Negative-mode lipid changes in human U2OS cells 8 hours after synthetic PERK activation

U2OS osteosarcoma cells carrying Dmr-PERK were exposed to the dimerizer AP20187 for 8 hours and compared with untreated cells. The dimerizer activates PERK, which phosphorylates eIF2α and launches the integrated stress response without the other ER stress branches.

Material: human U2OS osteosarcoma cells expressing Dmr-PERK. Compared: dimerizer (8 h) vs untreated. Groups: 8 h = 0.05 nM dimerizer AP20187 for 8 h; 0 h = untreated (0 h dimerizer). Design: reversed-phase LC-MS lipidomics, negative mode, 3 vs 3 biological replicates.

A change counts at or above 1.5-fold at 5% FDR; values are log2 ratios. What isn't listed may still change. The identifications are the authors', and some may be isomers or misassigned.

Of 289 compounds tested, 3 were higher and 1 lower in “8 h” than in “0 h”.

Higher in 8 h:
compound,log2_fold_change,replicates_agreeing
Cer 16:1;O2/18:1,+0.9,3/3
Cer 18:1;O2/16:1,+0.9,3/3
Cer 18:1;O2/16:0,+0.8,3/3

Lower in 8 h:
molecule,log2_fold_change,replicates_agreeing
PE 18:1/20:5,-0.8,3/3

Three ceramides carrying 16-carbon chains each rise about 1.7- to 1.8-fold, while PE 18:1/20:5 falls.